Protein FRG1 (FRG1BP) in Gallus gallus [E1BY86]

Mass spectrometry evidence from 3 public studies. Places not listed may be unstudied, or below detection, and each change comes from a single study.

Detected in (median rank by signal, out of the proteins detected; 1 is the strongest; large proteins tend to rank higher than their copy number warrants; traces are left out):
* bursa of Fabricius (Gallus gallus with Reticuloendotheliosis virus); rank 1900 of 5600 (1 study)
* chondrogenic micromass culture; rank 2200 of 5900 (1 study)
* DT40 cells; rank 2400 of 4100 (1 study)

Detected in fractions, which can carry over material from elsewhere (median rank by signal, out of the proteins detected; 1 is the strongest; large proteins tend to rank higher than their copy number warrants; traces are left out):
* DT40 cells, chromatin; rank 760 of 4200 (1 study)